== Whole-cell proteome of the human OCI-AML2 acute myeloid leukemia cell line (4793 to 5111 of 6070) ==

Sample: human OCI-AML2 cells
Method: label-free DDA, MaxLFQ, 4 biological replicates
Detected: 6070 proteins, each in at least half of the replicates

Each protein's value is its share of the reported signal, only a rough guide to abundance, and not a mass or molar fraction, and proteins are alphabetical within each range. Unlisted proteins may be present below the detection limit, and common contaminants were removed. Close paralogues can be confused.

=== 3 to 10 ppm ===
A6NP81
Tyrosine-protein kinase ABL1 (ABL1) [P00519]
Acyl-CoA dehydrogenase family member 10 (ACAD10) [Q6JQN1]
Acyl-coenzyme A thioesterase 11 (ACOT11) [Q8WXI4]
Lysosomal acid phosphatase (ACP2) [P11117]
Prostatic acid phosphatase (ACP3) [P15309]
Disintegrin and metalloproteinase domain-containing protein 9 (ADAM9) [Q13443]
Arf-GAP with dual PH domain-containing protein 1 (ADAP1) [O75689]
Arf-GAP with GTPase, ANK repeat and PH domain-containing protein 3 (AGAP3) [Q96P47]
Axin interactor, dorsalization-associated protein (AIDA) [Q96BJ3]
A-kinase anchor protein 11 (AKAP11) [Q9UKA4]
Dol-P-Man:Man(5)GlcNAc(2)-PP-Dol alpha-1,3-mannosyltransferase (ALG3) [Q92685]
Dolichyl pyrophosphate Man9GlcNAc2 alpha-1,3-glucosyltransferase (ALG6) [Q9Y672]
Dolichyl pyrophosphate Glc1Man9GlcNAc2 alpha-1,3-glucosyltransferase (ALG8) [Q9BVK2]
Ankyrin repeat and LEM domain-containing protein 2 (ANKLE2) [Q86XL3]
Ankyrin repeat domain-containing protein 13D (ANKRD13D) [Q6ZTN6]
Anoctamin-10 (ANO10) [Q9NW15]
AP-5 complex subunit zeta-1 (AP5Z1) [O43299]
Apolipoprotein L2 (APOL2) [Q9BQE5]
MICOS complex subunit MIC26 (APOO) [Q9BUR5]
Protein ARK2N (ARK2N) [Q96B23]
Armadillo-like helical domain-containing protein 3 (ARMH3) [Q5T2E6]
Putative Polycomb group protein ASXL2 (ASXL2) [Q76L83]
ATPase family AAA domain-containing protein 3B (ATAD3B) [Q5T9A4]
ATPase family AAA domain-containing protein 5 (ATAD5) [Q96QE3]
Activating transcription factor 7-interacting protein 1 (ATF7IP) [Q6VMQ6]
Autophagy-related protein 16-1 (ATG16L1) [Q676U5]
Late secretory pathway protein AVL9 homolog (AVL9) [Q8NBF6]
Beta-1,3-glucosyltransferase (B3GLCT) [Q6Y288]
Protein BANP (BANP) [Q8N9N5]
B-cell lymphoma/leukemia 10 (BCL10) [O95999]
B-cell CLL/lymphoma 7 protein family member C (BCL7C) [Q8WUZ0]
BCL-6 corepressor (BCOR) [Q6W2J9]
BET1-like protein (BET1L) [Q9NYM9]
Biogenesis of lysosome-related organelles complex 1 subunit 4 (BLOC1S4) [Q9NUP1]
Bone morphogenetic protein 8B (BMP8B/BMP8A) [P34820]
BLOC-1-related complex subunit 5 (BORCS5) [Q969J3]
Serine/threonine-protein kinase B-raf (BRAF) [P15056]
Breast cancer type 1 susceptibility protein (BRCA1) [P38398]
Transcription factor IIIB 90 kDa subunit (BRF1) [Q92994]
BSD domain-containing protein 1 (BSDC1) [Q9NW68]
UPF0235 protein C15orf40 (C15orf40) [Q8WUR7]
Protein Njmu-R1 (C17orf75) [Q9HAS0]
UPF0688 protein C1orf174 (C1orf174) [Q8IYL3]
UPF0690 protein C1orf52 (C1orf52) [Q8N6N3]
Ashwin (C2orf49) [Q9BVC5]
Uncharacterized protein C3orf38 (C3orf38) [Q5JPI3]
Carnosine N-methyltransferase (CARNMT1) [Q8N4J0]
Protein CASC3 (CASC3) [O15234]
Caspase-6 (CASP6) [P55212]
Chromobox protein homolog 8 (CBX8) [Q9HC52]
Thyroid transcription factor 1-associated protein 26 (CCDC59) [Q9P031]
Coiled-coil domain-containing protein 90B, mitochondrial (CCDC90B) [Q9GZT6]
C-C motif chemokine 5 (CCL5) [P13501]
Cyclin-H (CCNH) [P51946]
Lymphocyte function-associated antigen 3 (CD58) [P19256]
CD59 glycoprotein (CD59) [P13987]
SLAM family member 5 (CD84) [Q9UIB8]
CDK5 regulatory subunit-associated protein 2 (CDK5RAP2) [Q96SN8]
Cyclin-dependent kinase 4 inhibitor C (CDKN2C) [P42773]
Centromere-associated protein E (CENPE) [Q02224]
Centromere protein M (CENPM) [Q9NSP4]
Centromere protein U (CENPU) [Q71F23]
Centrosomal protein of 135 kDa (CEP135) [Q66GS9]
Choline/ethanolaminephosphotransferase 1 (CEPT1) [Q9Y6K0]
MICOS complex subunit MIC25 (CHCHD6) [Q9BRQ6]
Carbohydrate sulfotransferase 14 (CHST14) [Q8NCH0]
Protein capicua homolog (CIC) [Q96RK0]
Cip1-interacting zinc finger protein (CIZ1) [Q9ULV3]
CLK4-associating serine/arginine rich protein (CLASRP) [Q8N2M8]
C-type lectin domain family 12 member A (CLEC12A) [Q5QGZ9]
Claspin (CLSPN) [Q9HAW4]
Citramalyl-CoA lyase, mitochondrial (CLYBL) [Q8N0X4]
COX assembly mitochondrial protein 2 homolog (CMC2) [Q9NRP2]
Metal transporter CNNM3 (CNNM3) [Q8NE01]
CCR4-NOT transcription complex subunit 6-like (CNOT6L) [Q96LI5]
Cytochrome c oxidase assembly factor 5 (COA5) [Q86WW8]
Conserved oligomeric Golgi complex subunit 8 (COG8) [Q96MW5]
Cytochrome c oxidase subunit 7A2-like, mitochondrial (COX7A2L) [O14548]
Cytochrome c oxidase subunit 8A, mitochondrial (COX8A) [P10176]
Copine-8 (CPNE8) [Q86YQ8]
Carboxypeptidase Q (CPQ) [Q9Y646]
Complement receptor type 1 (CR1) [P17927]
Casein kinase I isoform epsilon (CSNK1E) [P49674]
Di-N-acetylchitobiase (CTBS) [Q01459]
CTTNBP2 N-terminal-like protein (CTTNBP2NL) [Q9P2B4]
Cytoplasmic tRNA 2-thiolation protein 2 (CTU2) [Q2VPK5]
C-X-C chemokine receptor type 4 (CXCR4) [P61073]
Cytohesin-4 (CYTH4) [Q9UIA0]
Dystroglycan 1 (DAG1) [Q14118]
DDB1- and CUL4-associated factor 11 (DCAF11) [Q8TEB1]
Putative hydrolase DDAH2 (DDAH2) [O95865]
Peroxisomal 2,4-dienoyl-CoA reductase [(3E)-enoyl-CoA-producing] (DECR2) [Q9NUI1]
Deoxyguanosine kinase, mitochondrial (DGUOK) [Q16854]
Dynein axonemal assembly factor 10 (DNAAF10) [Q96MX6]
DnaJ homolog subfamily C member 15 (DNAJC15) [Q9Y5T4]
2-(3-amino-3-carboxypropyl)histidine synthase subunit 1 (DPH1) [Q9BZG8]
Dipeptidyl peptidase 8 (DPP8) [Q6V1X1]
Ribonuclease 3 (DROSHA) [Q9NRR4]
Denticleless protein homolog (DTL) [Q9NZJ0]
tRNA-dihydrouridine(20) synthase [NAD(P)+]-like (DUS2) [Q9NX74]
Segment polarity protein dishevelled homolog DVL-2 (DVL2) [O14641]
Endonuclease/exonuclease/phosphatase family domain-containing protein 1 (EEPD1) [Q7L9B9]
Protein EFR3 homolog A (EFR3A) [Q14156]
Etoposide-induced protein 2.4 homolog (EI24) [O14681]
Elongator complex protein 6 (ELP6) [Q0PNE2]
Embigin (EMB) [Q6PCB8]
Junctional adhesion molecule A (F11R) [Q9Y624]
Protein FAM118B (FAM118B) [Q9BPY3]
Phenylalanine--tRNA ligase, mitochondrial (FARS2) [O95363]
Probable fibrosin-1 (FBRS) [Q9HAH7]
F-box/SPRY domain-containing protein 1 (FBXO45) [P0C2W1]
Fidgetin-like protein 1 (FIGNL1) [Q6PIW4]
Formin-like protein 2 (FMNL2) [Q96PY5]
Folylpolyglutamate synthase, mitochondrial (FPGS) [Q05932]
FUN14 domain-containing protein 2 (FUNDC2) [Q9BWH2]
FYVE and coiled-coil domain-containing protein 1 (FYCO1) [Q9BQS8]
Galactose mutarotase (GALM) [Q96C23]
DNA-directed RNA polymerase II subunit GRINL1A (GCOM1) [H8Y6P7]
GDP-D-glucose phosphorylase 1 (GDPGP1) [Q6ZNW5]
Golgi to ER traffic protein 4 homolog (GET4) [Q7L5D6]
Guanine nucleotide-binding protein subunit alpha-15 (GNA15) [P30679]
Glucosamine 6-phosphate N-acetyltransferase (GNPNAT1) [Q96EK6]
G patch domain-containing protein 11 (GPATCH11) [Q8N954]
Growth factor receptor-bound protein 10 (GRB10) [Q13322]
Glutathione S-transferase Mu 2 (GSTM2) [P28161]
General transcription factor IIH subunit 3 (GTF2H3) [Q13889]
General transcription factor 3C polypeptide 6 (GTF3C6) [Q969F1]
Factor VII-activating protease (HABP2) [Q14520]
Histidine ammonia-lyase (HAL) [P42357]
Histone deacetylase 7 (HDAC7) [Q8WUI4]
Interferon-related developmental regulator 2 (IFRD2) [Q12894]
Inhibitor of growth protein 5 (ING5) [Q8WYH8]
Interleukin-1 receptor-associated kinase 1 (IRAK1) [P51617]
Ubiquitin-like protein ISG15 (ISG15) [P05161]
Inositol 1,4,5-trisphosphate-gated calcium channel ITPR2 (ITPR2) [Q14571]
Inositol 1,4,5-trisphosphate-gated calcium channel ITPR3 (ITPR3) [Q14573]
Lysine-specific demethylase 2B (KDM2B) [Q8NHM5]
Lysine-specific demethylase 3A (KDM3A) [Q9Y4C1]
Kinesin-like protein KIF16B (KIF16B) [Q96L93]
Krueppel-like factor 13 (KLF13) [Q9Y2Y9]
Small kinetochore-associated protein (KNSTRN) [Q9Y448]
Lethal(3)malignant brain tumor-like protein 3 (L3MBTL3) [Q96JM7]
Ragulator complex protein LAMTOR2 (LAMTOR2) [Q9Y2Q5]
Leucine carboxyl methyltransferase 1 (LCMT1) [Q9UIC8]
tRNA wybutosine-synthesizing protein 4 (LCMT2) [O60294]
LIM domain-binding protein 1 (LDB1) [Q86U70]
Leukocyte receptor cluster member 1 (LENG1) [Q96BZ8]
Leukocyte receptor cluster member 8 (LENG8) [Q96PV6]
Leukocyte immunoglobulin-like receptor subfamily B member 1 (LILRB1) [Q8NHL6]
Protein lin-7 homolog A (LIN7A) [O14910]
VIP36-like protein (LMAN2L) [Q9H0V9]
Lipase maturation factor 2 (LMF2) [Q9BU23]
Ligand-dependent nuclear receptor-interacting factor 1 (LRIF1) [Q5T3J3]
MAD2L1-binding protein (MAD2L1BP) [Q15013]
Mitochondrial assembly of ribosomal large subunit protein 1 (MALSU1) [Q96EH3]
Mannosyl-oligosaccharide 1,2-alpha-mannosidase IA (MAN1A1) [P33908]
Endoplasmic reticulum mannosyl-oligosaccharide 1,2-alpha-mannosidase (MAN1B1) [Q9UKM7]
Epididymis-specific alpha-mannosidase (MAN2B2) [Q9Y2E5]
Mitogen-activated protein kinase 9 (MAPK9) [P45984]
Mediator of RNA polymerase II transcription subunit 9 (MED9) [Q9NWA0]
Menin (MEN1) [O00255]
Ribosome assembly protein METTL17, mitochondrial (METTL17) [Q9H7H0]
E3 ubiquitin-protein ligase MGRN1 (MGRN1) [O60291]
MICAL-like protein 1 (MICALL1) [Q8N3F8]
Allergin-1 (MILR1) [Q7Z6M3]
MIT domain-containing protein 1 (MITD1) [Q8WV92]
MAP kinase-interacting serine/threonine-protein kinase 1 (MKNK1) [Q9BUB5]
Malonyl-CoA decarboxylase, mitochondrial (MLYCD) [O95822]
Protein MMS22-like (MMS22L) [Q6ZRQ5]
Large ribosomal subunit protein bL32m (MRPL32) [Q9BYC8]
Mitochondrial fission regulator 2 (MTFR2) [Q6P444]
Mitochondrial ribosome-associated GTPase 1 (MTG1) [Q9BT17]
Methylenetetrahydrofolate reductase (NADPH) (MTHFR) [P42898]
Translation initiation factor IF-2, mitochondrial (MTIF2) [P46199]
Myelin expression factor 2 (MYEF2) [Q9P2K5]
NEDD4-binding protein 1 (N4BP1) [O75113]
N-alpha-acetyltransferase 35, NatC auxiliary subunit (NAA35) [Q5VZE5]
N-acetylglucosamine-1-phosphodiester alpha-N-acetylglucosaminidase (NAGPA) [Q9UK23]
NADH dehydrogenase [ubiquinone] 1 beta subcomplex subunit 1 (NDUFB1) [O75438]
Serine/threonine-protein kinase Nek6 (NEK6) [Q9HC98]
Merlin (NF2) [P35240]
Nuclear factor of activated T-cells, cytoplasmic 3 (NFATC3) [Q12968]
Transcriptional repressor NF-X1 (NFX1) [Q12986]
Nuclear transcription factor Y subunit beta (NFYB) [P25208]
Nuclear transcription factor Y subunit gamma (NFYC) [Q13952]
Nischarin (NISCH) [Q9Y2I1]
Nucleoside diphosphate kinase 3 (NME3) [Q13232]
NOP protein chaperone 1 (NOPCHAP1) [Q8N5I9]
Probable aminopeptidase NPEPL1 (NPEPL1) [Q8NDH3]
Nuclear respiratory factor 1 (NRF1) [Q16656]
Non-structural maintenance of chromosomes element 1 homolog (NSMCE1) [Q8WV22]
5'-nucleotidase domain-containing protein 2 (NT5DC2) [Q9H857]
FMR1-interacting protein NUFIP1 (NUFIP1) [Q9UHK0]
ORC ubiquitin ligase 1 (OBI1) [Q5W0B1]
Metalloendopeptidase OMA1, mitochondrial (OMA1) [Q96E52]
Osteopetrosis-associated transmembrane protein 1 (OSTM1) [Q86WC4]
P2X purinoceptor 4 (P2RX4) [Q99571]
Proton-activated chloride channel (PACC1) [Q9H813]
PAN2-PAN3 deadenylation complex catalytic subunit PAN2 (PAN2) [Q504Q3]
Poly(A) polymerase gamma (PAPOLG) [Q9BWT3]
Protein mono-ADP-ribosyltransferase PARP10 (PARP10) [Q53GL7]
Poly [ADP-ribose] polymerase 2 (PARP2) [Q9UGN5]
Pre-B-cell leukemia transcription factor 2 (PBX2) [P40425]
Myomegalin (PDE4DIP) [Q5VU43]
Retinal rod rhodopsin-sensitive cGMP 3',5'-cyclic phosphodiesterase subunit delta (PDE6D) [O43924]
6-phosphofructo-2-kinase/fructose-2,6-bisphosphatase 3 (PFKFB3) [Q16875]
Pyroglutamyl-peptidase 1 (PGPEP1) [Q9NXJ5]
E3 SUMO-protein ligase PIAS4 (PIAS4) [Q8N2W9]
GPI-anchor transamidase component PIGU (PIGU) [Q9H490]
Phosphatidylinositol 5-phosphate 4-kinase type-2 gamma (PIP4K2C) [Q8TBX8]
Type 1 phosphatidylinositol 4,5-bisphosphate 4-phosphatase (PIP4P1) [Q86T03]
Type 2 phosphatidylinositol 4,5-bisphosphate 4-phosphatase (PIP4P2) [Q8N4L2]
Phosphatidylserine decarboxylase proenzyme, mitochondrial (PISD) [Q9UG56]
Pleckstrin homology domain-containing family A member 2 (PLEKHA2) [Q9HB19]
Plastin-1 (PLS1) [Q14651]
PMS1 protein homolog 1 (PMS1) [P54277]
Pogo transposable element with KRAB domain (POGK) [Q9P215]
DNA polymerase beta (POLB) [P06746]
DNA polymerase subunit gamma-2 (POLG2) [Q9UHN1]
DNA-directed RNA polymerases I, II, and III subunit RPABC5 (POLR2L) [P62875]
Nuclear envelope pore membrane protein POM 121C (POM121C) [A8CG34]
Ribonuclease P protein subunit p29 (POP4) [O95707]
Serine/threonine-protein phosphatase 2A catalytic subunit beta isoform (PPP2CB) [P62714]
Inactive tyrosine-protein kinase PRAG1 (PRAG1) [Q86YV5]
PRKR-interacting protein 1 (PRKRIP1) [Q9H875]
Pre-mRNA-splicing factor 18 (PRPF18) [Q99633]
Protein PRR14L (PRR14L) [Q5THK1]
Protein PRRC2B (PRRC2B) [Q5JSZ5]
Peroxiredoxin-like 2A (PRXL2A) [Q9BRX8]
Tyrosine-protein phosphatase non-receptor type 18 (PTPN18) [Q99952]
Pseudouridylate synthase PUS7L (PUS7L) [Q9H0K6]
Sulfhydryl oxidase 2 (QSOX2) [Q6ZRP7]
RAD51-associated protein 1 (RAD51AP1) [Q96B01]
Ran-binding protein 10 (RANBP10) [Q6VN20]
RNA-binding protein 4B (RBM4B) [Q9BQ04]
Proto-oncogene c-Rel (REL) [Q04864]
RAD50-interacting protein 1 (RINT1) [Q6NUQ1]
E3 ubiquitin-protein ligase RNF169 (RNF169) [Q8NCN4]
Putative RNA polymerase II subunit B1 CTD phosphatase RPAP2 (RPAP2) [Q8IXW5]
Active regulator of SIRT1 (RPS19BP1) [Q86WX3]
Pseudouridylate synthase RPUSD4, mitochondrial (RPUSD4) [Q96CM3]
RNA polymerase I-specific transcription initiation factor RRN3 (RRN3) [Q9NYV6]
Ribosomal RNA processing protein 36 homolog (RRP36) [Q96EU6]
Serine dehydratase-like (SDSL) [Q96GA7]
Thioredoxin reductase-like selenoprotein T (SELENOT) [P62341]
Semaphorin-4D (SEMA4D) [Q92854]
Sentrin-specific protease 1 (SENP1) [Q9P0U3]
Serine/threonine-protein kinase Sgk3 (SGK3) [Q96BR1]
Sphingosine-1-phosphate lyase 1 (SGPL1) [O95470]
Small glutamine-rich tetratricopeptide repeat-containing protein beta (SGTB) [Q96EQ0]
Protein SHQ1 homolog (SHQ1) [Q6PI26]
NAD-dependent protein deacetylase sirtuin-1 (SIRT1) [Q96EB6]
SKA complex subunit 1 (SKA1) [Q96BD8]
Mitochondrial dicarboxylate carrier (SLC25A10) [Q9UBX3]
Mitochondrial ornithine transporter 1 (SLC25A15) [Q9Y619]
Zinc transporter 7 (SLC30A7) [Q8NEW0]
Zinc transporter ZIP3 (SLC39A3) [Q9BRY0]
Large neutral amino acids transporter small subunit 3 (SLC43A1) [O75387]
Sodium-dependent multivitamin transporter (SLC5A6) [Q9Y289]
Small integral membrane protein 20 (SMIM20) [Q8N5G0]
U4/U6.U5 small nuclear ribonucleoprotein 27 kDa protein (SNRNP27) [Q8WVK2]
Protein Spindly (SPDL1) [Q96EA4]
Spatacsin (SPG11) [Q96JI7]
Protein spinster homolog 1 (SPNS1) [Q9H2V7]
Signal peptide peptidase-like 2A (SPPL2A) [Q8TCT8]
SPRY domain-containing protein 4 (SPRYD4) [Q8WW59]
StAR-related lipid transfer protein 7, mitochondrial (STARD7) [Q9NQZ5]
Syntaxin-10 (STX10) [O60499]
Syntaxin-16 (STX16) [O14662]
SUN domain-containing protein 1 (SUN1) [O94901]
Supervillin (SVIL) [O95425]
TAF5-like RNA polymerase II p300/CBP-associated factor-associated factor 65 kDa subunit 5L (TAF5L) [O75529]
Serine/threonine-protein kinase TAO1 (TAOK1) [Q7L7X3]
TATA-box-binding protein (TBP/TBPL2) [P20226]
tRNA (32-2'-O)-methyltransferase regulator THADA (THADA) [Q6YHU6]
52 kDa repressor of the inhibitor of the protein kinase (THAP12) [O43422]
TLE family member 5 (TLE5) [Q08117]
Toll-like receptor 9 (TLR9) [Q9NR96]
Porimin (TMEM123) [Q8N131]
Transmembrane protein 160 (TMEM160) [Q9NX00]
Transmembrane protein 41A (TMEM41A) [Q96HV5]
Transmembrane protein 87B (TMEM87B) [Q96K49]
Tumor necrosis factor alpha-induced protein 2 (TNFAIP2) [Q03169]
Trinucleotide repeat-containing gene 6B protein (TNRC6B) [Q9UPQ9]
Tumor protein p53-inducible protein 11 (TP53I11) [O14683]
Tumor necrosis factor receptor type 1-associated DEATH domain protein (TRADD) [Q15628]
Trafficking protein particle complex subunit 1 (TRAPPC1) [Q9Y5R8]
Trafficking protein particle complex subunit 2-like protein (TRAPPC2L) [Q9UL33]
E3 ubiquitin-protein ligase TRIM32 (TRIM32) [Q13049]
tRNA selenocysteine 1-associated protein 1 (TRNAU1AP) [Q9NX07]
Pseudouridylate synthase TRUB2, mitochondrial (TRUB2) [O95900]
Tetratricopeptide repeat protein 13 (TTC13) [Q8NBP0]
Tetratricopeptide repeat protein 39C (TTC39C) [Q8N584]
Terminal uridylyltransferase 4 (TUT4) [Q5TAX3]
Ubiquitin-associated domain-containing protein 2 (UBAC2) [Q8NBM4]
NEDD8-conjugating enzyme UBE2F (UBE2F) [Q969M7]
UbiA prenyltransferase domain-containing protein 1 (UBIAD1) [Q9Y5Z9]
Ufm1-specific protease 2 (UFSP2) [Q9NUQ7]
Protein UXT (UXT) [Q9UBK9]
Guanine nucleotide exchange factor VAV2 (VAV2) [P52735]
Vascular endothelial zinc finger 1 (VEZF1) [Q14119]
von Hippel-Lindau disease tumor suppressor (VHL) [P40337]
Vitamin K epoxide reductase complex subunit 1 (VKORC1) [Q9BQB6]
Intermembrane lipid transfer protein VPS13D (VPS13D) [Q5THJ4]
Vacuolar protein sorting-associated protein 8 homolog (VPS8) [Q8N3P4]
Vesicle transport through interaction with t-SNAREs homolog 1A (VTI1A) [Q96AJ9]
WASH complex subunit 3 (WASHC3) [Q9Y3C0]
WD repeat-containing protein 41 (WDR41) [Q9HAD4]
E3 ubiquitin-protein ligase XIAP (XIAP) [P98170]
Zinc finger CCCH domain-containing protein 8 (ZC3H8) [Q8N5P1]
Zinc finger CCHC domain-containing protein 17 (ZCCHC17) [Q9NP64]
Palmitoyltransferase ZDHHC13 (ZDHHC13) [Q8IUH4]
Zinc finger protein-like 1 (ZFPL1) [O95159]
Abscission/NoCut checkpoint regulator (ZFYVE19) [Q96K21]
Zinc finger MYND domain-containing protein 11 (ZMYND11) [Q15326]
Zinc finger protein 460 (ZNF460) [Q14592]
Zinc finger protein 629 (ZNF629) [Q9UEG4]
Zinc finger protein 687 (ZNF687) [Q8N1G0]